## bpnt1 (3'(2'),5'-bisphosphate nucleotidase 1) in Danio rerio [A0A0R4IHR0]

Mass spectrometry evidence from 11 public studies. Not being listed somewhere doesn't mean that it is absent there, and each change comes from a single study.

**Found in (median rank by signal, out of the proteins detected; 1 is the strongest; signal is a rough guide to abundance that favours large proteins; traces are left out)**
sperm; no. 740 of 4700 (1 study)
liver; no. 840 of 5200 (1 study)
testis; no. 650 of 1100 (1 study)
atrium; no. 1500 of 5300 (1 study)
embryo; no. 1100 of 2700 (2 studies, 490 to 1700)
ventricle; no. 1700 of 5000 (1 study)
gastrointestinal tract; no. 1000 of 1700 (1 study)
eye; no. 1400 of 2700 (1 study)
larva; no. 2200 of 6000 (1 study)
PAC2 cells; no. 2400 of 6400 (1 study)
larval trunk; no. 2600 of 5700 (1 study)

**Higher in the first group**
day 28 (late stationary phase) vs day 4 (early exponential phase), in zebrafish PAC2 embryonic cell line cultured cells: 1.6-fold (n=3)
day 18 (early stationary phase) vs day 7 (mid-exponential phase), in zebrafish PAC2 embryonic cell line cultured cells: 1.9-fold (n=3)